**A0A287UY56 (AAA domain-containing protein) in Hordeum vulgare**

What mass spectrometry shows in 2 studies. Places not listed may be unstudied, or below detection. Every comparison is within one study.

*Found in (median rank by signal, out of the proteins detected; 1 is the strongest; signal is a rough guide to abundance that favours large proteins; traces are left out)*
* root | rank 390 of 1900 (1 study)
* shoot | rank 480 of 1800 (1 study)
* root tip | rank 1100 of 3900 (1 study)

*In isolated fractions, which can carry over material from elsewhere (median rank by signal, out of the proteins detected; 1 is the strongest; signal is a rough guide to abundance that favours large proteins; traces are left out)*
* root tip, chromosomes | rank 960 of 3400 (1 study)